== Compounds identified in raw navel orange (Citrus sinensis) fruit ==

Whole raw navel orange was extracted with ethanol and analysed by reversed-phase liquid chromatography with tandem mass spectrometry in positive ion mode, within a survey of fruits, vegetables and foods. Compounds were named by matching fragmentation spectra to reference libraries, so most of the fruit's metabolites are not represented.

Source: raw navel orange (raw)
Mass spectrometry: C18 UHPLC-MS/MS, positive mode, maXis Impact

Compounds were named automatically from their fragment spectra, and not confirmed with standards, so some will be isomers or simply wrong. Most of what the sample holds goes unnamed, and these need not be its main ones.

Citric acid
Feruloylagmatine
Feruloylputrescine
Isosakuranetin
Limonin
Scutellarein tetramethyl ether
Tryptophan

Limonin is the limonoid responsible for delayed bitterness in orange juice, and citric acid is the main organic acid of citrus. Isosakuranetin and scutellarein tetramethyl ether represent the flavanone and polymethoxylated flavone classes typical of oranges.